## DNM3 Dynamin-3, Bos taurus

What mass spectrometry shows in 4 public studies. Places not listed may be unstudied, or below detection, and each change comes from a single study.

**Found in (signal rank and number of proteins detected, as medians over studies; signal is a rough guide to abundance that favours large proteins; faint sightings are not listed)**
• cerebral cortex [#540 of 1200 (1 study)]
• vitreous humor [#660 of 1200 (1 study)]
• myoblasts [#1800 of 4800 (1 study)]
• arcuate nucleus [#2300 of 4300 (1 study)]

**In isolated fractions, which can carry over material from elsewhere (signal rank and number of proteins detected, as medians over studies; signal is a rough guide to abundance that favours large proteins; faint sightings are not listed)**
• vitreous humor, extracellular vesicles [#220 of 970 (1 study)]